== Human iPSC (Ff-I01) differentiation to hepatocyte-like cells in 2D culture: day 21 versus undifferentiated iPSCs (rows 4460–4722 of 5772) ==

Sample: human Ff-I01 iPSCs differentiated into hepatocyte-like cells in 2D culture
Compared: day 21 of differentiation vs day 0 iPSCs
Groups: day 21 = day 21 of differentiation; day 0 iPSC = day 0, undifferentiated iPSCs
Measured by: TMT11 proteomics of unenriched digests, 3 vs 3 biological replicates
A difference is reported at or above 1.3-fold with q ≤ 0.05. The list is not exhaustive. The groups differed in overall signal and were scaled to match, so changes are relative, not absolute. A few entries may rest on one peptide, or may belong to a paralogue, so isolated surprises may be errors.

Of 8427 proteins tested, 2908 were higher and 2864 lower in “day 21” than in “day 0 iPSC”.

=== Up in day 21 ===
PRDX5 (Peroxiredoxin-5, mitochondrial) [P30044]; 2.1×, 3/3 agree
ATP5J2-PTCD1 (Pentatricopeptide repeat-containing protein 1, mitochondrial) [G3V325]; 2.1×, 3/3 agree
FRS2 (Fibroblast growth factor receptor substrate 2) [Q8WU20]; 2.1×, 3/3 agree
TNS3 (Tensin-3) [Q68CZ2]; 2.1×, 3/3 agree
FAM136A (Protein FAM136A) [Q96C01]; 2.1×, 3/3 agree
PUS10 (tRNA pseudouridine synthase Pus10) [Q3MIT2]; 2.1×, 3/3 agree
HMGN2 (Non-histone chromosomal protein HMG-17) [P05204]; 2.1×, 3/3 agree
CORO1B (Coronin-1B) [Q9BR76]; 2.1×, 3/3 agree
NDUFB6 (NADH dehydrogenase [ubiquinone] 1 beta subcomplex subunit 6) [O95139]; 2.1×, 3/3 agree
MCU (Calcium uniporter protein, mitochondrial) [Q8NE86]; 2.1×, 3/3 agree
INPP5K (Inositol polyphosphate 5-phosphatase K) [B7Z4V9]; 2.1×, 3/3 agree
INTS7 (Integrator complex subunit 7) [Q9NVH2]; 2.1×, 3/3 agree
ZDHHC7 (Palmitoyltransferase ZDHHC7) [Q9NXF8]; 2.1×, 3/3 agree
STON2 (Stonin-2) [Q8WXE9]; 2.1×, 3/3 agree
MFF (Mitochondrial fission factor) [Q9GZY8]; 2.1×, 3/3 agree
RUFY1 (RUN and FYVE domain-containing protein 1) [Q96T51]; 2.1×, 3/3 agree
AGRN (Agrin) [O00468]; 2.1×, 3/3 agree
MTFP1 (Mitochondrial fission process protein 1) [Q9UDX5]; 2.1×, 3/3 agree
FUNDC2 (FUN14 domain-containing protein 2) [Q9BWH2]; 2.1×, 3/3 agree
VTI1B (Vesicle transport through interaction with t-SNAREs homolog 1B) [Q9UEU0]; 2.1×, 3/3 agree
RFT1 (Protein RFT1 homolog) [B5MDE0]; 2.1×, 3/3 agree
ECE1 (Endothelin-converting enzyme 1) [P42892]; 2.1×, 3/3 agree
S1PR3 (Sphingosine 1-phosphate receptor 3) [Q99500]; 2.1×, 3/3 agree
TMEM126B (Complex I assembly factor TMEM126B, mitochondrial) [H0YEG5]; 2.1×, 3/3 agree
TPM3 (Tropomyosin alpha-3 chain) [P06753]; 2.1×, 3/3 agree
KLHDC8B (Kelch domain-containing protein 8B) [Q8IXV7]; 2.1×, 3/3 agree
SIPA1L2 (Signal-induced proliferation-associated 1-like protein 2) [Q9P2F8]; 2.1×, 3/3 agree
UACA (Uveal autoantigen with coiled-coil domains and ankyrin repeats) [H0YNH8]; 2.1×, 3/3 agree
CHMP4C (Charged multivesicular body protein 4c) [Q96CF2]; 2.1×, 3/3 agree
OTULINL (Inactive ubiquitin thioesterase OTULINL) [Q9NUU6]; 2.1×, 3/3 agree
DPY19L3 (Protein C-mannosyl-transferase DPY19L3) [Q6ZPD9]; 2.1×, 3/3 agree
GLUL (Glutamine synthetase) [P15104]; 2.1×, 3/3 agree
NDUFA13 (NADH dehydrogenase [ubiquinone] 1 alpha subcomplex subunit 13) [J3KN00]; 2.1×, 3/3 agree
GALNT12 (Polypeptide N-acetylgalactosaminyltransferase 12) [Q8IXK2]; 2.1×, 3/3 agree
CCM2 (Cerebral cavernous malformations 2 protein) [Q9BSQ5]; 2.1×, 3/3 agree
TMED3 (Transmembrane emp24 domain-containing protein 3) [Q9Y3Q3]; 2.1×, 3/3 agree
RAB4B (Ras-related protein Rab-4B) [P61018]; 2.1×, 3/3 agree
PACSIN2 (Protein kinase C and casein kinase substrate in neurons protein 2) [Q9UNF0]; 2.1×, 3/3 agree
MRPS18A (Large ribosomal subunit protein mL66) [Q9NVS2]; 2.1×, 3/3 agree
PHC2 (Polyhomeotic-like protein 2) [B3KPJ4]; 2.1×, 3/3 agree
RAB3B (Ras-related protein Rab-3B) [P20337]; 2.1×, 3/3 agree
ERAP1 (Endoplasmic reticulum aminopeptidase 1) [Q9NZ08]; 2.1×, 3/3 agree
MTG2 (Mitochondrial ribosome-associated GTPase 2) [Q9H4K7]; 2.1×, 3/3 agree
PEBP1 (Phosphatidylethanolamine-binding protein 1) [P30086]; 2.1×, 3/3 agree
AFG3L2 (Mitochondrial inner membrane m-AAA protease component AFG3L2) [Q9Y4W6]; 2×, 3/3 agree
GRAMD1C (Protein Aster-C) [Q8IYS0]; 2×, 3/3 agree
PIP4P1 (Type 1 phosphatidylinositol 4,5-bisphosphate 4-phosphatase) [Q86T03]; 2×, 3/3 agree
COL6A2 (Collagen alpha-2(VI) chain) [P12110]; 2×, 3/3 agree
UBN1 (Ubinuclein-1) [Q9NPG3]; 2×, 3/3 agree
COX7A2 (Cytochrome c oxidase subunit 7A2, mitochondrial) [D6RIE3]; 2×, 3/3 agree
JCAD (Junctional cadherin 5-associated protein) [Q9P266]; 2×, 3/3 agree
TBCA (Tubulin-specific chaperone A) [E5RIW3]; 2×, 3/3 agree
FBP1 (Fructose-1,6-bisphosphatase 1) [P09467]; 2×, 3/3 agree
AGK (Acylglycerol kinase, mitochondrial) [Q53H12]; 2×, 3/3 agree
NDUFA3 (NADH dehydrogenase [ubiquinone] 1 alpha subcomplex subunit 3) [O95167]; 2×, 3/3 agree
PHLDA3 (Pleckstrin homology-like domain family A member 3) [Q9Y5J5]; 2×, 3/3 agree
SEC24D (Protein transport protein Sec24D) [O94855]; 2×, 3/3 agree
PMPCA (Mitochondrial-processing peptidase subunit alpha) [Q10713]; 2×, 3/3 agree
RAP2A (Ras-related protein Rap-2a) [P10114]; 2×, 3/3 agree
NDUFA4 (Cytochrome c oxidase subunit NDUFA4) [O00483]; 2×, 3/3 agree
LAMTOR5 (Ragulator complex protein LAMTOR5) [O43504]; 2×, 3/3 agree
NDUFA10 (NADH dehydrogenase [ubiquinone] 1 alpha subcomplex subunit 10, mitochondrial) [E7ESZ7]; 2×, 3/3 agree
RALGAPA2 (Ral GTPase-activating protein subunit alpha-2) [Q2PPJ7]; 2×, 3/3 agree
DDX49 (Probable ATP-dependent RNA helicase DDX49) [Q9Y6V7]; 2×, 3/3 agree
AKAP10 (A-kinase anchor protein 10, mitochondrial) [E7EMD6]; 2×, 3/3 agree
TJP2 (Tight junction protein 2) [Q9UDY2]; 2×, 3/3 agree
LIAS (Lipoyl synthase, mitochondrial) [O43766]; 2×, 3/3 agree
BTD (Biotinidase) [P43251]; 2×, 3/3 agree
NFS1 (Cysteine desulfurase) [Q9Y697]; 2×, 3/3 agree
COX7C (Cytochrome c oxidase subunit 7C, mitochondrial) [P15954]; 2×, 3/3 agree
CNTNAP3 (Contactin-associated protein-like 3B) [B1AMA1]; 2×, 3/3 agree
AMOTL2 (Angiomotin-like protein 2) [Q9Y2J4]; 2×, 3/3 agree
PPP4R1 (Serine/threonine-protein phosphatase 4 regulatory subunit 1) [Q8TF05]; 2×, 3/3 agree
USP30 (Ubiquitin carboxyl-terminal hydrolase) [B3KUS5]; 2×, 3/3 agree
AMD1 (S-adenosylmethionine decarboxylase proenzyme) [P17707]; 2×, 3/3 agree
MIEN1 (Migration and invasion enhancer 1) [Q9BRT3]; 2×, 3/3 agree
KCNK1 (Potassium channel subfamily K member 1) [O00180]; 2×, 3/3 agree
WARS2 (Tryptophan--tRNA ligase, mitochondrial) [Q9UGM6]; 2×, 3/3 agree
NDUFA5 (NADH dehydrogenase [ubiquinone] 1 alpha subcomplex subunit 5) [Q16718]; 2×, 3/3 agree
PPP1R37 (Protein phosphatase 1 regulatory subunit 37) [J3KQ98]; 2×, 3/3 agree
CNPY3 (Protein canopy homolog 3) [Q9BT09]; 2×, 3/3 agree
KIAA1217 (Sickle tail protein homolog) [Q5T5P2]; 2×, 3/3 agree
RFFL (E3 ubiquitin-protein ligase rififylin) [Q8WZ73]; 2×, 3/3 agree
NDUFB10 (NADH dehydrogenase [ubiquinone] 1 beta subcomplex subunit 10) [O96000]; 2×, 3/3 agree
JMJD4 (2-oxoglutarate and iron-dependent oxygenase JMJD4) [Q9H9V9]; 2×, 3/3 agree
UGGT1 (UDP-glucose:glycoprotein glucosyltransferase 1) [Q9NYU2]; 2×, 3/3 agree
TBC1D23 (TBC1 domain family member 23) [Q9NUY8]; 2×, 3/3 agree
ZMYND11 (Zinc finger MYND domain-containing protein 11) [Q5BJG6]; 2×, 3/3 agree
PRSS8 (Prostasin) [Q16651]; 2×, 3/3 agree
ARHGAP5 (Rho GTPase-activating protein 5) [Q13017]; 2×, 3/3 agree
ATP6V1H (V-type proton ATPase subunit H) [Q9UI12]; 2×, 3/3 agree
NDUFV1 (NADH dehydrogenase [ubiquinone] flavoprotein 1, mitochondrial) [G3V0I5]; 2×, 3/3 agree
COPB2 (Coatomer subunit beta') [P35606]; 2×, 3/3 agree
TPM1 (Tropomyosin alpha-1 chain) [P09493]; 2×, 3/3 agree
DNMT3L (DNA (cytosine-5)-methyltransferase 3-like) [Q9UJW3]; 2×, 3/3 agree
NDUFS7 (NADH dehydrogenase [ubiquinone] iron-sulfur protein 7, mitochondrial) [F5H5N1]; 2×, 3/3 agree
HSPE1 (10 kDa heat shock protein, mitochondrial) [P61604]; 2×, 3/3 agree
OXR1 (Oxidation resistance protein 1) [Q8N573]; 2×, 3/3 agree
BCKDK ([3-methyl-2-oxobutanoate dehydrogenase [lipoamide]] kinase, mitochondrial) [H3BS02]; 2×, 3/3 agree
HAS2 (Hyaluronan synthase 2) [Q92819]; 2×, 3/3 agree
TFG (Protein TFG) [Q92734]; 2×, 3/3 agree
TXN2 (Thioredoxin, mitochondrial) [Q99757]; 2×, 3/3 agree
ALAD (Delta-aminolevulinic acid dehydratase) [B7Z3I9]; 2×, 3/3 agree
FAM210A (Protein FAM210A) [K7EK00]; 2×, 3/3 agree
CNTNAP1 (Contactin-associated protein 1) [P78357]; 2×, 3/3 agree
TNFAIP3 (Tumor necrosis factor alpha-induced protein 3) [P21580]; 2×, 3/3 agree
MAP3K20 (Mitogen-activated protein kinase kinase kinase 20) [Q9NYL2]; 2×, 3/3 agree
SNAP23 (Synaptosomal-associated protein 23) [O00161]; 2×, 3/3 agree
RAB4A (Ras-related protein Rab-4A) [P20338]; 2×, 3/3 agree
CHCHD1 (Small ribosomal subunit protein mS37) [Q96BP2]; 2×, 3/3 agree
LMCD1 (LIM and cysteine-rich domains protein 1) [Q9NZU5]; 2×, 3/3 agree
MICU1 (Calcium uptake protein 1, mitochondrial) [H9KVB8]; 2×, 3/3 agree
DNAJB2 (DnaJ homolog subfamily B member 2) [P25686]; 2×, 3/3 agree
AP1B1 (AP-1 complex subunit beta-1) [Q10567]; 2×, 3/3 agree
TPD52L1 (Tumor protein D53) [E9PNK6]; 2×, 3/3 agree
CHPF2 (Chondroitin sulfate glucuronyltransferase) [G5E9W2]; 2×, 3/3 agree
ZDHHC20 (Palmitoyltransferase) [B4DRN8]; 2×, 3/3 agree
ARHGEF17 (Rho guanine nucleotide exchange factor 17) [Q96PE2]; 2×, 3/3 agree
PPCS (Phosphopantothenate--cysteine ligase) [Q9HAB8]; 2×, 3/3 agree
MAGI3 (Membrane-associated guanylate kinase, WW and PDZ domain-containing protein 3) [Q5TCQ9]; 2×, 3/3 agree
PYM1 (Partner of Y14 and mago) [Q9BRP8]; 2×, 3/3 agree
VWA8 (von Willebrand factor A domain-containing protein 8) [E2QRD0]; 2×, 3/3 agree
FAT1 (Protocadherin Fat 1) [Q14517]; 2×, 3/3 agree
ATP5F1C (ATP synthase F(1) complex subunit gamma, mitochondrial) [P36542]; 2×, 3/3 agree
GCDH (Glutaryl-CoA dehydrogenase, mitochondrial) [Q92947]; 2×, 3/3 agree
TMEM87A (Transmembrane protein 87A) [Q8NBN3]; 2×, 3/3 agree
TANC1 (Protein TANC1) [Q9C0D5]; 2×, 3/3 agree
TAGLN2 (Transgelin-2) [P37802]; 2×, 3/3 agree
DGCR2 (Integral membrane protein DGCR2/IDD) [P98153]; 2×, 3/3 agree
EPB41L4B (Band 4.1-like protein 4B) [Q9H329]; 2×, 2/2 agree
LDAH (UPF0554 protein C2orf43) [B5MDU6]; 2×, 3/3 agree

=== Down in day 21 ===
METTL13 (Methyltransferase-like protein 13) [B4E2X3]; 1.8×, 3/3 agree
CDPF1 (Cysteine-rich DPF motif domain-containing protein 1) [Q6NVV7]; 1.8×, 3/3 agree
STRN4 (Striatin-4) [Q9NRL3]; 1.8×, 3/3 agree
TARBP2 (RISC-loading complex subunit TARBP2) [Q15633]; 1.8×, 3/3 agree
NUP98 (Nuclear pore complex protein Nup98-Nup96) [P52948]; 1.8×, 3/3 agree
TUBGCP3 (Gamma-tubulin complex component 3) [Q96CW5]; 1.8×, 3/3 agree
STK10 (Serine/threonine-protein kinase 10) [O94804]; 1.8×, 3/3 agree
MAD2L1BP (MAD2L1-binding protein) [Q15013]; 1.8×, 2/2 agree
BCR (Breakpoint cluster region protein) [P11274]; 1.8×, 3/3 agree
CDK17 (Cyclin-dependent kinase 17) [Q00537]; 1.8×, 3/3 agree
UBE2K (Ubiquitin-conjugating enzyme E2 K) [P61086]; 1.8×, 3/3 agree
GLYR1 (Cytokine-like nuclear factor N-PAC) [Q49A26]; 1.8×, 3/3 agree
PUM3 (Pumilio homolog 3) [Q15397]; 1.8×, 3/3 agree
SH3BP4 (SH3 domain-binding protein 4) [Q9P0V3]; 1.8×, 3/3 agree
OSBPL3 (Oxysterol-binding protein-related protein 3) [Q9H4L5]; 1.8×, 3/3 agree
TEAD1 (Transcriptional enhancer factor TEF-1) [H0YE88]; 1.8×, 3/3 agree
SRSF7 (Serine/arginine-rich splicing factor 7) [Q16629]; 1.8×, 3/3 agree
ZNF24 (Zinc finger protein 24) [P17028]; 1.8×, 3/3 agree
SF3B3 (Splicing factor 3B subunit 3) [Q15393]; 1.8×, 3/3 agree
HK1 (Hexokinase-1) [E7ENR4]; 1.8×, 3/3 agree
CNOT4 (CCR4-NOT transcription complex subunit 4) [O95628]; 1.8×, 3/3 agree
TAB2 (TGF-beta-activated kinase 1 and MAP3K7-binding protein 2) [Q9NYJ8]; 1.8×, 3/3 agree
BABAM2 (BRISC and BRCA1-A complex member 2) [Q9NXR7]; 1.8×, 3/3 agree
ARHGAP1 (Rho GTPase-activating protein 1) [Q07960]; 1.8×, 3/3 agree
MTPN (Myotrophin) [P58546]; 1.8×, 3/3 agree
CHURC1 (Protein Churchill) [Q8WUH1]; 1.8×, 3/3 agree
LEO1 (RNA polymerase-associated protein LEO1) [Q8WVC0]; 1.8×, 3/3 agree
ZNF609 (Zinc finger protein 609) [O15014]; 1.8×, 3/3 agree
EIF4G3 (Eukaryotic translation initiation factor 4 gamma 3) [O43432]; 1.8×, 3/3 agree
POLR3B (DNA-directed RNA polymerase III subunit RPC2) [Q9NW08]; 1.8×, 3/3 agree
POLR1F (DNA-directed RNA polymerase I subunit RPA43) [Q3B726]; 1.8×, 3/3 agree
TRMT11 (tRNA (guanine(10)-N2)-methyltransferase homolog) [F2Z2Q4]; 1.8×, 3/3 agree
CTDP1 (RNA polymerase II subunit A C-terminal domain phosphatase) [Q9Y5B0]; 1.8×, 3/3 agree
MYL9 (Myosin regulatory light polypeptide 9) [P24844]; 1.8×, 3/3 agree
SF3B1 (Splicing factor 3B subunit 1) [O75533]; 1.8×, 3/3 agree
ZNF629 (Zinc finger protein 629) [Q9UEG4]; 1.8×, 3/3 agree
GJA1 (Gap junction alpha-1 protein) [P17302]; 1.8×, 3/3 agree
FAM118A (Protein FAM118A) [Q9NWS6]; 1.8×, 3/3 agree
DNAJC21 (DnaJ homolog subfamily C member 21) [Q5F1R6]; 1.8×, 3/3 agree
ACTR6 (Actin-related protein 6) [G3V1Y1]; 1.8×, 3/3 agree
NSD3 (Histone-lysine N-methyltransferase NSD3) [Q9BZ95]; 1.8×, 3/3 agree
PSMD2 (26S proteasome non-ATPase regulatory subunit 2) [Q13200]; 1.8×, 3/3 agree
MPHOSPH6 (M-phase phosphoprotein 6) [H3BNT4]; 1.8×, 3/3 agree
PRR5-ARHGAP8 (Rho GTPase-activating protein 8) [B1AHC4]; 1.8×, 3/3 agree
EXOSC6 (Exosome complex component MTR3) [Q5RKV6]; 1.8×, 3/3 agree
CD2BP2 (CD2 antigen cytoplasmic tail-binding protein 2) [O95400]; 1.8×, 3/3 agree
BCL2L2 (Bcl-2-like protein 2) [Q92843]; 1.8×, 3/3 agree
CREB1 (Cyclic AMP-responsive element-binding protein 1) [P16220]; 1.8×, 3/3 agree
VAC14 (Protein VAC14 homolog) [Q08AM6]; 1.8×, 3/3 agree
MEF2D (Myocyte-specific enhancer factor 2D) [Q14814]; 1.8×, 3/3 agree
LSM8 (U6 snRNA-associated Sm-like protein LSm8) [O95777]; 1.8×, 3/3 agree
DNAJB1 (DnaJ homolog subfamily B member 1) [P25685]; 1.8×, 3/3 agree
ANAPC10 (Anaphase-promoting complex subunit 10) [D6R9Q5]; 1.8×, 3/3 agree
UIMC1 (BRCA1-A complex subunit RAP80) [F8VQY2]; 1.8×, 3/3 agree
PRPF4 (U4/U6 small nuclear ribonucleoprotein Prp4) [O43172]; 1.8×, 3/3 agree
CSK (Tyrosine-protein kinase CSK) [P41240]; 1.8×, 3/3 agree
GSE1 (Genetic suppressor element 1) [Q14687]; 1.8×, 3/3 agree
GSK3B (Glycogen synthase kinase-3 beta) [P49841]; 1.8×, 3/3 agree
USP25 (Ubiquitin carboxyl-terminal hydrolase 25) [Q9UHP3]; 1.8×, 3/3 agree
PTPN2 (Tyrosine-protein phosphatase non-receptor type 2) [P17706]; 1.8×, 3/3 agree
ATG101 (Autophagy-related protein 101) [F8VQD9]; 1.8×, 3/3 agree
CCDC6 (Coiled-coil domain-containing protein 6) [Q16204]; 1.8×, 3/3 agree
PPP4C (Serine/threonine-protein phosphatase 4 catalytic subunit) [P60510]; 1.8×, 3/3 agree
CUL2 (Cullin-2) [Q13617]; 1.8×, 3/3 agree
RIMOC1 (RAB7A-interacting MON1-CCZ1 complex subunit 1) [A6NDU8]; 1.8×, 3/3 agree
TPRKB (EKC/KEOPS complex subunit TPRKB) [Q9Y3C4]; 1.8×, 3/3 agree
TP53I11 (Tumor protein p53-inducible protein 11) [E9PN66]; 1.8×, 3/3 agree
PRPF40A (Pre-mRNA-processing factor 40 homolog A) [O75400]; 1.8×, 3/3 agree
PKN1 (Serine/threonine-protein kinase N1) [Q16512]; 1.8×, 3/3 agree
HDHD5 (Haloacid dehalogenase-like hydrolase domain-containing 5) [Q9BXW7]; 1.8×, 3/3 agree
ING4 (Inhibitor of growth protein 4) [Q9UNL4]; 1.8×, 3/3 agree
SRSF3 (Serine/arginine-rich splicing factor 3) [P84103]; 1.8×, 3/3 agree
PRMT9 (Protein arginine N-methyltransferase 9) [Q6P2P2]; 1.8×, 3/3 agree
CNOT1 (CCR4-NOT transcription complex subunit 1) [A5YKK6]; 1.8×, 3/3 agree
CNOT2 (CCR4-NOT transcription complex subunit 2) [F8VV52]; 1.8×, 3/3 agree
USP3 (Ubiquitin carboxyl-terminal hydrolase) [H0YLB7]; 1.8×, 3/3 agree
BLM (Bloom syndrome protein) [H0YNU5]; 1.8×, 3/3 agree
SRSF11 (Serine/arginine-rich splicing factor 11) [Q05519]; 1.8×, 3/3 agree
ARHGEF2 (Rho guanine nucleotide exchange factor 2) [Q5VY93]; 1.8×, 3/3 agree
MEPCE (7SK snRNA methylphosphate capping enzyme) [Q7L2J0]; 1.8×, 3/3 agree
NAT10 (RNA cytidine acetyltransferase) [Q9H0A0]; 1.8×, 3/3 agree
DHX35 (Probable ATP-dependent RNA helicase DHX35) [Q5THR1]; 1.8×, 3/3 agree
THG1L (Probable tRNA(His) guanylyltransferase) [Q9NWX6]; 1.8×, 3/3 agree
FAM234A (Protein FAM234A) [Q9H0X4]; 1.8×, 3/3 agree
SNRPC (U1 small nuclear ribonucleoprotein C) [P09234]; 1.8×, 3/3 agree
TMA16 (Translation machinery-associated protein 16) [H0Y9X1]; 1.8×, 3/3 agree
RPL7 (Large ribosomal subunit protein uL30) [P18124]; 1.8×, 3/3 agree
MED23 (Mediator of RNA polymerase II transcription subunit 23) [Q5JWT2]; 1.8×, 3/3 agree
TRIP6 (Thyroid receptor-interacting protein 6) [Q15654]; 1.8×, 3/3 agree
INTS2 (Integrator complex subunit 2) [J3KMZ7]; 1.8×, 3/3 agree
INPPL1 (Phosphatidylinositol 3,4,5-trisphosphate 5-phosphatase 2) [O15357]; 1.8×, 3/3 agree
CDK6 (Cyclin-dependent kinase 6) [Q00534]; 1.8×, 3/3 agree
RAE1 (mRNA export factor RAE1) [P78406]; 1.8×, 3/3 agree
BICRA (BRD4-interacting chromatin-remodeling complex-associated protein) [Q9NZM4]; 1.8×, 3/3 agree
DHX33 (ATP-dependent RNA helicase DHX33) [Q9H6R0]; 1.8×, 3/3 agree
EDRF1 (Erythroid differentiation-related factor 1) [Q3B7T1]; 1.8×, 3/3 agree
MORC2 (ATPase MORC2) [Q9Y6X9]; 1.8×, 3/3 agree
PPP2R1B (Serine/threonine-protein phosphatase 2A 65 kDa regulatory subunit A beta isoform) [P30154]; 1.8×, 3/3 agree
ORC1 (Origin recognition complex subunit 1) [Q13415]; 1.8×, 3/3 agree
CBR1 (Carbonyl reductase [NADPH] 1) [P16152]; 1.8×, 3/3 agree
RAP1GAP2 (Rap1 GTPase-activating protein 2) [Q684P5]; 1.8×, 3/3 agree
MAP4K3 (Mitogen-activated protein kinase kinase kinase kinase 3) [Q8IVH8]; 1.8×, 3/3 agree
WDR74 (WD repeat-containing protein 74) [Q6RFH5]; 1.8×, 3/3 agree
GNB4 (Guanine nucleotide-binding protein subunit beta-4) [Q9HAV0]; 1.8×, 3/3 agree
HOMER3 (Homer protein homolog 3) [Q9NSC5]; 1.8×, 3/3 agree
DDX56 (Probable ATP-dependent RNA helicase DDX56) [Q9NY93]; 1.8×, 3/3 agree
ACTR8 (Actin-related protein 8) [Q9H981]; 1.8×, 3/3 agree
CNOT3 (CCR4-NOT transcription complex subunit 3) [O75175]; 1.8×, 3/3 agree
EIF4E (Eukaryotic translation initiation factor 4E) [P06730]; 1.8×, 3/3 agree
PSMF1 (Proteasome inhibitor PI31 subunit) [Q5QPM7]; 1.8×, 3/3 agree
TOM1L1 (TOM1-like protein 1) [J3KQU4]; 1.7×, 3/3 agree
GMPR2 (GMP reductase) [H0YMB3]; 1.7×, 3/3 agree
MAD1L1 (Mitotic spindle assembly checkpoint protein MAD1) [Q9Y6D9]; 1.7×, 3/3 agree
PYCR3 (Pyrroline-5-carboxylate reductase 3) [Q53H96]; 1.7×, 3/3 agree
NUP35 (Nucleoporin NUP35) [Q8NFH5]; 1.7×, 3/3 agree
SIK3 (Serine/threonine-protein kinase SIK3) [Q9Y2K2]; 1.7×, 3/3 agree
SNRNP70 (U1 small nuclear ribonucleoprotein 70 kDa) [P08621]; 1.7×, 3/3 agree
NPM1 (Nucleophosmin) [P06748]; 1.7×, 3/3 agree
SBF2 (Myotubularin-related protein 13) [Q86WG5]; 1.7×, 3/3 agree
BAG4 (BAG family molecular chaperone regulator 4) [O95429]; 1.7×, 3/3 agree
PUM1 (Pumilio homolog 1) [Q5T1Z4]; 1.7×, 3/3 agree
RFC1 (Replication factor C subunit 1) [P35251]; 1.7×, 3/3 agree
PDXP (Chronophin) [Q96GD0]; 1.7×, 3/3 agree
PEX5 (Peroxisomal targeting signal 1 receptor) [B4E0T2]; 1.7×, 3/3 agree
EIF4B (Eukaryotic translation initiation factor 4B) [E7EX17]; 1.7×, 3/3 agree
ULK3 (Serine/threonine-protein kinase ULK3) [Q6PHR2]; 1.7×, 3/3 agree
DDX28 (Probable ATP-dependent RNA helicase DDX28) [Q9NUL7]; 1.7×, 3/3 agree
ZFP36L1 (mRNA decay activator protein ZFP36L1) [Q07352]; 1.7×, 3/3 agree
DDHD1 (Phospholipase DDHD1) [Q8NEL9]; 1.7×, 3/3 agree
NFRKB (Nuclear factor related to kappa-B-binding protein) [Q6P4R8]; 1.7×, 3/3 agree
TPI1 (Triosephosphate isomerase) [P60174]; 1.7×, 3/3 agree
FNBP1L (Formin-binding protein 1-like) [Q5T0N5]; 1.7×, 3/3 agree